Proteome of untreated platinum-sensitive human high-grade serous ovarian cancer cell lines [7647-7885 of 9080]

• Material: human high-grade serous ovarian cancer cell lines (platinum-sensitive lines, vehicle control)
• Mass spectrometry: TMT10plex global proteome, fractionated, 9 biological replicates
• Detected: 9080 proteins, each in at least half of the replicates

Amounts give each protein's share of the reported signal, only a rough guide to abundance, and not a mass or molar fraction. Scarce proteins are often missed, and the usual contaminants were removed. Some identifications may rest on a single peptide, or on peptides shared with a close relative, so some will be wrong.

Triple QxxK/R motif-containing protein (TRIQK) [Q629K1]: 9.5 ppm; E3 ubiquitin-protein ligase SIAH1 (SIAH1) [Q8IUQ4]: 9.4 ppm; ADP-ribosylation factor-like protein 5A (ARL5A) [Q9Y689]: 9.4 ppm; Probable N-acetyltransferase 14 (NAT14) [Q8WUY8]: 9.4 ppm; AP-4 complex accessory subunit RUSC1 (RUSC1) [Q9BVN2]: 9.4 ppm; Arylsulfatase A (ARSA) [P15289]: 9.4 ppm; Ankyrin repeat domain-containing protein 39 (ANKRD39) [Q53RE8]: 9.4 ppm; Protein ILRUN (ILRUN) [Q9H6K1]: 9.4 ppm; Probable methyltransferase-like protein 25 (METTL25) [Q8N6Q8]: 9.4 ppm; Metallothionein-1L (MT1L) [Q93083]: 9.4 ppm; LysM and putative peptidoglycan-binding domain-containing protein 3 (LYSMD3) [Q7Z3D4]: 9.4 ppm; AT-rich interactive domain-containing protein 5B (ARID5B) [Q14865]: 9.3 ppm; Ras association domain-containing protein 1 (RASSF1) [Q9NS23]: 9.3 ppm; S-adenosylmethionine decarboxylase proenzyme (AMD1) [P17707]: 9.3 ppm; E3 ubiquitin-protein ligase MIB2 (MIB2) [Q96AX9]: 9.3 ppm; Collagen alpha-2(IX) chain (COL9A2) [Q14055]: 9.3 ppm; Protein fem-1 homolog A (FEM1A) [Q9BSK4]: 9.3 ppm; Mannosyl-oligosaccharide 1,2-alpha-mannosidase IA (MAN1A1) [P33908]: 9.3 ppm; Eukaryotic translation initiation factor 2-alpha kinase 3 (EIF2AK3) [Q9NZJ5]: 9.3 ppm; Uncharacterized protein C1orf167 (C1orf167) [Q5SNV9]: 9.3 ppm; Leucine-rich repeat neuronal protein 1 (LRRN1) [Q6UXK5]: 9.3 ppm; UPF0606 protein KIAA1549 (KIAA1549) [Q9HCM3]: 9.3 ppm; Volume-regulated anion channel subunit LRRC8B (LRRC8B) [Q6P9F7]: 9.3 ppm; Low-density lipoprotein receptor-related protein 5 (LRP5) [O75197]: 9.2 ppm; Centrosomal protein of 83 kDa (CEP83) [Q9Y592]: 9.2 ppm; N-acetylglucosamine-1-phosphodiester alpha-N-acetylglucosaminidase (NAGPA) [Q9UK23]: 9.2 ppm; E3 ubiquitin-protein ligase E3D (UBE3D) [Q7Z6J8]: 9.2 ppm; Transcription factor SOX-9 (SOX9) [P48436]: 9.2 ppm; Aldo-keto reductase family 1 member D1 (AKR1D1) [P51857]: 9.2 ppm; E3 ubiquitin-protein ligase RNF5 (RNF5) [Q99942]: 9.2 ppm.
Lysosomal-associated transmembrane protein 4A (LAPTM4A) [Q15012]: 9.2 ppm; Mitochondrial inner membrane protein Mpv17 (MPV17) [P39210]: 9.2 ppm; Centrin-3 (CETN3) [O15182]: 9.2 ppm; Cytochrome b-c1 complex subunit 10 (UQCR11) [O14957]: 9.2 ppm; GPI alpha-1,4-mannosyltransferase I, stabilizing subunit (PIGX) [Q8TBF5]: 9.2 ppm; Cell cycle checkpoint control protein RAD9A (RAD9A) [Q99638]: 9.2 ppm; Zinc finger protein 669 (ZNF669) [Q96BR6]: 9.2 ppm; U7 snRNA-associated Sm-like protein LSm11 (LSM11) [P83369]: 9.1 ppm; Protein phosphatase 1 regulatory subunit 35 (PPP1R35) [Q8TAP8]: 9.1 ppm; Protein strawberry notch homolog 2 (SBNO2) [Q9Y2G9]: 9.1 ppm; Speckle-type POZ protein-like (SPOPL) [Q6IQ16]: 9.1 ppm; Adiponectin receptor protein 1 (ADIPOR1) [Q96A54]: 9.1 ppm; Transcription factor COE4 (EBF4) [Q9BQW3]: 9.1 ppm; Protein sprouty homolog 1 (SPRY1) [O43609]: 9.1 ppm; Equilibrative nucleobase transporter 1 (SLC43A3) [Q8NBI5]: 9.1 ppm; NADH dehydrogenase (ubiquinone) complex I, assembly factor 6 (NDUFAF6) [Q330K2]: 9.1 ppm; Intercellular adhesion molecule 2 (ICAM2) [P13598]: 9.1 ppm; Cytosolic iron-sulfur assembly component 2A (CIAO2A) [Q9H5X1]: 9.1 ppm; LON peptidase N-terminal domain and RING finger protein 2 (LONRF2) [Q1L5Z9]: 9.1 ppm; Serologically defined colon cancer antigen 8 (SDCCAG8) [Q86SQ7]: 9.1 ppm; Transmembrane and coiled-coil domains protein 2 (TMCC2) [O75069]: 9 ppm; Coiled-coil domain-containing protein 57 (CCDC57) [Q2TAC2]: 9 ppm; CST complex subunit STN1 (STN1) [Q9H668]: 9 ppm; F-box only protein 50 (NCCRP1) [Q6ZVX7]: 9 ppm; Centrosomal protein of 128 kDa (CEP128) [Q6ZU80]: 9 ppm; Glutathione hydrolase 7 (GGT7) [Q9UJ14]: 9 ppm; Prominin-2 (PROM2) [Q8N271]: 9 ppm; Distal membrane-arm assembly complex protein 1 (DMAC1) [Q96GE9]: 9 ppm; Carbonic anhydrase-related protein (CA8) [P35219]: 9 ppm; Zinc finger and BTB domain-containing protein 43 (ZBTB43) [O43298]: 9 ppm.
Syntenin-2 (SDCBP2) [Q9H190]: 9 ppm; Ankyrin repeat domain-containing protein 13D (ANKRD13D) [Q6ZTN6]: 9 ppm; E3 ubiquitin-protein ligase rififylin (RFFL) [Q8WZ73]: 9 ppm; Optic atrophy 3 protein (OPA3) [Q9H6K4]: 9 ppm; Flt3-interacting zinc finger protein 1 (FIZ1) [Q96SL8]: 9 ppm; Testis-specific Y-encoded-like protein 4 (TSPYL4) [Q9UJ04]: 8.9 ppm; Semaphorin-3A (SEMA3A) [Q14563]: 8.9 ppm; Protein Tob2 (TOB2) [Q14106]: 8.9 ppm; R3H domain-containing protein 1 (R3HDM1) [Q15032]: 8.9 ppm; Nuclear receptor coactivator 1 (NCOA1) [Q15788]: 8.9 ppm; Tesmin (TESMIN) [Q9Y4I5]: 8.9 ppm; STE20-related kinase adapter protein alpha (STRADA) [Q7RTN6]: 8.9 ppm; Procathepsin L (CTSL) [P07711]: 8.9 ppm; Ubiquitin carboxyl-terminal hydrolase 43 (USP43) [Q70EL4]: 8.9 ppm; Growth hormone-regulated TBC protein 1 (GRTP1) [Q5TC63]: 8.9 ppm; FHF complex subunit HOOK-interacting protein 1A (FHIP1A) [Q05DH4]: 8.9 ppm; Differentially expressed in FDCP 8 homolog (DEF8) [Q6ZN54]: 8.9 ppm; U7 snRNA-associated Sm-like protein LSm10 (LSM10) [Q969L4]: 8.9 ppm; Protein SYS1 homolog (SYS1) [Q8N2H4]: 8.9 ppm; Transcription factor AP-2 gamma (TFAP2C) [Q92754]: 8.9 ppm; Forkhead box protein C1 (FOXC1) [Q12948]: 8.9 ppm; Homologous-pairing protein 2 homolog (PSMC3IP) [Q9P2W1]: 8.9 ppm; Polycomb group RING finger protein 6 (PCGF6) [Q9BYE7]: 8.8 ppm; Tissue-type plasminogen activator (PLAT) [P00750]: 8.8 ppm; Battenin (CLN3) [Q13286]: 8.8 ppm; X antigen family member 2 (XAGE2) [Q96GT9]: 8.8 ppm; Radical S-adenosyl methionine domain-containing protein 1, mitochondrial (RSAD1) [Q9HA92]: 8.8 ppm; Endogenous retroviral envelope protein HEMO (ERVMER34-1) [Q9H9K5]: 8.8 ppm; Rab-like protein 2B (RABL2B) [Q9UNT1]: 8.8 ppm; Integrator complex subunit 6-like (INTS6L) [Q5JSJ4]: 8.8 ppm.
Regulating synaptic membrane exocytosis protein 1 (RIMS1) [Q86UR5]: 8.8 ppm; Solute carrier family 25 member 33 (SLC25A33) [Q9BSK2]: 8.8 ppm; C-X-C motif chemokine 6 (CXCL6) [P80162]: 8.8 ppm; Trafficking kinesin-binding protein 2 (TRAK2) [O60296]: 8.8 ppm; Golgin-45 (BLZF1) [Q9H2G9]: 8.8 ppm; Solute carrier organic anion transporter family member 4A1 (SLCO4A1) [Q96BD0]: 8.7 ppm; Arf-GAP domain and FG repeat-containing protein 2 (AGFG2) [O95081]: 8.7 ppm; Zinc finger protein 581 (ZNF581) [Q9P0T4]: 8.7 ppm; TNFAIP3-interacting protein 2 (TNIP2) [Q8NFZ5]: 8.7 ppm; TBC1 domain family member 20 (TBC1D20) [Q96BZ9]: 8.7 ppm; FM25B_HUMAN Protein FAM25B (FAM25B) [B3EWG4]: 8.7 ppm; KATNB1-like protein 1 (KATNBL1) [Q9H079]: 8.7 ppm; General transcription factor IIH subunit 5 (GTF2H5) [Q6ZYL4]: 8.7 ppm; Protein rogdi homolog (ROGDI) [Q9GZN7]: 8.7 ppm; Acyl-coenzyme A thioesterase MBLAC2 (MBLAC2) [Q68D91]: 8.7 ppm; Uncharacterized protein KIAA0930 (KIAA0930) [Q6ICG6]: 8.7 ppm; Zinc finger protein 22 (ZNF22) [P17026]: 8.7 ppm; MAPK regulated corepressor interacting protein 2 (MCRIP2) [Q9BUT9]: 8.7 ppm; Cytochrome P450 2W1 (CYP2W1) [Q8TAV3]: 8.7 ppm; Zinc finger protein 703 (ZNF703) [Q9H7S9]: 8.7 ppm; Delta(14)-sterol reductase TM7SF2 (TM7SF2) [O76062]: 8.6 ppm; Cytochrome b-245 chaperone 1 (CYBC1) [Q9BQA9]: 8.6 ppm; SH3 domain-binding protein 2 (SH3BP2) [P78314]: 8.6 ppm; NF-kappa-B inhibitor zeta (NFKBIZ) [Q9BYH8]: 8.6 ppm; Nuclear envelope integral membrane protein 1 (NEMP1) [O14524]: 8.6 ppm; Cytoplasmic dynein 2 light intermediate chain 1 (DYNC2LI1) [Q8TCX1]: 8.6 ppm; Protocadherin Fat 2 (FAT2) [Q9NYQ8]: 8.6 ppm; U2 small nuclear ribonucleoprotein auxiliary factor 35 kDa subunit-related protein 2 (ZRSR2) [Q15696]: 8.5 ppm; Protein Shroom1 (SHROOM1) [Q2M3G4]: 8.5 ppm; Ras-related protein Rab-27B (RAB27B) [O00194]: 8.5 ppm.
Golgin subfamily A member 7B (GOLGA7B) [Q2TAP0]: 8.5 ppm; Programmed cell death 1 ligand 1 (CD274) [Q9NZQ7]: 8.5 ppm; Bcl2-associated agonist of cell death (BAD) [Q92934]: 8.5 ppm; Dual specificity protein kinase CLK4 (CLK4) [Q9HAZ1]: 8.5 ppm; FGGY carbohydrate kinase domain-containing protein (FGGY) [Q96C11]: 8.5 ppm; Pancreatic progenitor cell differentiation and proliferation factor (PPDPF) [Q9H3Y8]: 8.5 ppm; COP9 signalosome complex subunit 9 (COPS9) [Q8WXC6]: 8.5 ppm; Ribitol-5-phosphate xylosyltransferase 1 (RXYLT1) [Q9Y2B1]: 8.5 ppm; Pleckstrin homology domain-containing family A member 4 (PLEKHA4) [Q9H4M7]: 8.5 ppm; Cytochrome P450 4F3 (CYP4F3) [Q08477]: 8.4 ppm; Transcription elongation factor 1 homolog (ELOF1) [P60002]: 8.4 ppm; A-kinase anchor protein 5 (AKAP5) [P24588]: 8.4 ppm; Putative uncharacterized protein C1orf140 (C1orf140) [Q5VVS0]: 8.4 ppm; Fibroblast growth factor-binding protein 1 (FGFBP1) [Q14512]: 8.4 ppm; Pro-neuregulin-1, membrane-bound isoform (NRG1) [Q02297]: 8.4 ppm; Centromere protein X (CENPX) [A8MT69]: 8.4 ppm; Beta-1,4-galactosyltransferase 5 (B4GALT5) [O43286]: 8.4 ppm; Synaptotagmin-like protein 1 (SYTL1) [Q8IYJ3]: 8.4 ppm; StAR-related lipid transfer protein 3 (STARD3) [Q14849]: 8.4 ppm; Aspartate beta-hydroxylase domain-containing protein 1 (ASPHD1) [Q5U4P2]: 8.4 ppm; Probable ubiquitin carboxyl-terminal hydrolase MINDY-4 (MINDY4) [Q4G0A6]: 8.3 ppm; Protein lin-37 homolog (LIN37) [Q96GY3]: 8.3 ppm; Myeloid-associated differentiation marker (MYADM) [Q96S97]: 8.3 ppm; Protein FAM53C (FAM53C) [Q9NYF3]: 8.3 ppm; Protocadherin gamma-C5 (PCDHGC5) [Q9Y5F6]: 8.3 ppm; Mitochondrial 2-oxodicarboxylate carrier (SLC25A21) [Q9BQT8]: 8.3 ppm; Transcription factor MafK (MAFK) [O60675]: 8.3 ppm; Protein JTB (JTB) [O76095]: 8.3 ppm; NHL repeat-containing protein 3 (NHLRC3) [Q5JS37]: 8.3 ppm; E3 ubiquitin-protein ligase RNF34 (RNF34) [Q969K3]: 8.3 ppm.
Serine-rich coiled-coil domain-containing protein 2 (CCSER2) [Q9H7U1]: 8.3 ppm; Ran guanine nucleotide release factor (RANGRF) [Q9HD47]: 8.3 ppm; Protein phosphatase Slingshot homolog 1 (SSH1) [Q8WYL5]: 8.3 ppm; Ubiquitin-related modifier 1 (URM1) [Q9BTM9]: 8.3 ppm; Selenoprotein K (SELENOK) [Q9Y6D0]: 8.3 ppm; Mitochondrial import inner membrane translocase subunit Tim17-B (TIMM17B) [O60830]: 8.2 ppm; Kynurenine--oxoglutarate transaminase 1 (KYAT1) [Q16773]: 8.2 ppm; Sphingomyelin synthase-related protein 1 (SAMD8) [Q96LT4]: 8.2 ppm; Cdc42 effector protein 3 (CDC42EP3) [Q9UKI2]: 8.2 ppm; ETS domain-containing protein Elk-1 (ELK1) [P19419]: 8.2 ppm; Transmembrane and coiled-coil domain-containing protein 4 (TMCO4) [Q5TGY1]: 8.2 ppm; Vacuolar protein sorting-associated protein 37C (VPS37C) [A5D8V6]: 8.2 ppm; Peroxisomal membrane protein 4 (PXMP4) [Q9Y6I8]: 8.2 ppm; Matrilin-2 (MATN2) [O00339]: 8.2 ppm; Protein FAM50B (FAM50B) [Q9Y247]: 8.2 ppm; Dolichyl pyrophosphate Man9GlcNAc2 alpha-1,3-glucosyltransferase (ALG6) [Q9Y672]: 8.2 ppm; Transmembrane protein 120B (TMEM120B) [A0PK00]: 8.2 ppm; Rho GTPase-activating protein 19 (ARHGAP19) [Q14CB8]: 8.2 ppm; HLA class I histocompatibility antigen, alpha chain E (HLA-E) [P13747]: 8.2 ppm; Essential MCU regulator, mitochondrial (SMDT1) [Q9H4I9]: 8.2 ppm; Hemicentin-1 (HMCN1) [Q96RW7]: 8.2 ppm; Sarcoplasmic/endoplasmic reticulum calcium ATPase regulator ARLN (ARLN) [Q8WVX3]: 8.1 ppm; E3 ubiquitin-protein ligase RNF8 (RNF8) [O76064]: 8.1 ppm; Inactive glycosyltransferase 25 family member 3 (CERCAM) [Q5T4B2]: 8.1 ppm; Heat shock factor-binding protein 1 (HSBP1) [O75506]: 8.1 ppm; SWI/SNF-related matrix-associated actin-dependent regulator of chromatin subfamily D member 3 (SMARCD3) [Q6STE5]: 8.1 ppm; Glucose-6-phosphate exchanger SLC37A4 (SLC37A4) [O43826]: 8.1 ppm; NADH-ubiquinone oxidoreductase chain 2 (MT-ND2) [P03891]: 8.1 ppm; Dolichyl-diphosphooligosaccharide--protein glycosyltransferase subunit KCP2 (KRTCAP2) [Q8N6L1]: 8.1 ppm; Arginase-2, mitochondrial (ARG2) [P78540]: 8.1 ppm.
Coiled-coil domain-containing protein 82 (CCDC82) [Q8N4S0]: 8.1 ppm; Protein sel-1 homolog 2 (SEL1L2) [Q5TEA6]: 8.1 ppm; Krueppel-like factor 13 (KLF13) [Q9Y2Y9]: 8.1 ppm; Nuclear receptor-binding protein 2 (NRBP2) [Q9NSY0]: 8 ppm; Alpha-tubulin N-acetyltransferase 1 (ATAT1) [Q5SQI0]: 8 ppm; Collagen and calcium-binding EGF domain-containing protein 1 (CCBE1) [Q6UXH8]: 8 ppm; Protein prune homolog 2 (PRUNE2) [Q8WUY3]: 8 ppm; TLE family member 5 (TLE5) [Q08117]: 8 ppm; Kynureninase (KYNU) [Q16719]: 8 ppm; Membrane protein MLC1 (MLC1) [Q15049]: 8 ppm; Pleckstrin homology domain-containing family G member 5 (PLEKHG5) [O94827]: 8 ppm; NAD-dependent protein deacetylase sirtuin-7 (SIRT7) [Q9NRC8]: 8 ppm; Repressor of RNA polymerase III transcription MAF1 homolog (MAF1) [Q9H063]: 8 ppm; Gap junction gamma-1 protein (GJC1) [P36383]: 8 ppm; Transcriptional adapter 2-beta (TADA2B) [Q86TJ2]: 8 ppm; Bone marrow stromal antigen 2 (BST2) [Q10589]: 8 ppm; V-type immunoglobulin domain-containing suppressor of T-cell activation (VSIR) [Q9H7M9]: 8 ppm; Ena/VASP-like protein (EVL) [Q9UI08]: 7.9 ppm; Sentrin-specific protease 7 (SENP7) [Q9BQF6]: 7.9 ppm; Protein NCBP2AS2 (NCBP2AS2) [Q69YL0]: 7.9 ppm; S100P-binding protein (S100PBP) [Q96BU1]: 7.9 ppm; Succinate dehydrogenase assembly factor 3, mitochondrial (SDHAF3) [Q9NRP4]: 7.9 ppm; ETS-related transcription factor Elf-4 (ELF4) [Q99607]: 7.9 ppm; Alpha-ketoglutarate-dependent dioxygenase alkB homolog 7, mitochondrial (ALKBH7) [Q9BT30]: 7.9 ppm; Ankyrin repeat domain-containing protein 49 (ANKRD49) [Q8WVL7]: 7.9 ppm; Cytidine deaminase (CDA) [P32320]: 7.9 ppm; RING finger protein 17 (RNF17) [Q9BXT8]: 7.9 ppm; Mucin-1 (MUC1) [P15941]: 7.9 ppm; Eukaryotic translation initiation factor 5A-2 (EIF5A2) [Q9GZV4]: 7.9 ppm; F-box only protein 42 (FBXO42) [Q6P3S6]: 7.9 ppm.
Cadherin-5 (CDH5) [P33151]: 7.9 ppm; Zinc finger protein 407 (ZNF407) [Q9C0G0]: 7.9 ppm; Molybdenum cofactor biosynthesis protein 1 (MOCS1) [Q9NZB8]: 7.9 ppm; B-cell lymphoma 3 protein (BCL3) [P20749]: 7.8 ppm; Zinc finger protein 317 (ZNF317) [Q96PQ6]: 7.8 ppm; Lymphocyte antigen 75 (LY75) [O60449]: 7.8 ppm; Myocyte-specific enhancer factor 2D (MEF2D) [Q14814]: 7.8 ppm; Microtubule-associated protein 1 light chain 3 beta 2 (MAP1LC3B2) [A6NCE7]: 7.8 ppm; GAS2-like protein 1 (GAS2L1) [Q99501]: 7.8 ppm; Centromere protein O (CENPO) [Q9BU64]: 7.8 ppm; ER lumen protein-retaining receptor 3 (KDELR3) [O43731]: 7.8 ppm; Zinc finger matrin-type protein 5 (ZMAT5) [Q9UDW3]: 7.8 ppm; Protein moonraker (KIAA0753) [Q2KHM9]: 7.8 ppm; Dedicator of cytokinesis protein 8 (DOCK8) [Q8NF50]: 7.8 ppm; ADP-ribosylation factor-like protein 13B (ARL13B) [Q3SXY8]: 7.8 ppm; Ganglioside-induced differentiation-associated protein 1-like 1 (GDAP1L1) [Q96MZ0]: 7.8 ppm; HLA class I histocompatibility antigen, alpha chain F (HLA-F) [P30511]: 7.8 ppm; Sprouty-related, EVH1 domain-containing protein 1 (SPRED1) [Q7Z699]: 7.8 ppm; ADP-ribosylation factor-like protein 6-interacting protein 6 (ARL6IP6) [Q8N6S5]: 7.7 ppm; Zinc finger and BTB domain-containing protein 20 (ZBTB20) [Q9HC78]: 7.7 ppm; Centrosomal protein of 72 kDa (CEP72) [Q9P209]: 7.7 ppm; E3 ubiquitin-protein ligase makorin-1 (MKRN1) [Q9UHC7]: 7.7 ppm; Pentraxin-related protein PTX3 (PTX3) [P26022]: 7.7 ppm; Diacylglycerol kinase delta (DGKD) [Q16760]: 7.7 ppm; Sorting nexin-29 (SNX29) [Q8TEQ0]: 7.7 ppm; PH and SEC7 domain-containing protein 4 (PSD4) [Q8NDX1]: 7.7 ppm; AFG1-like ATPase (AFG1L) [Q8WV93]: 7.7 ppm; Rho guanine nucleotide exchange factor 26 (ARHGEF26) [Q96DR7]: 7.7 ppm; Apoptosis-resistant E3 ubiquitin protein ligase 1 (AREL1) [O15033]: 7.7 ppm.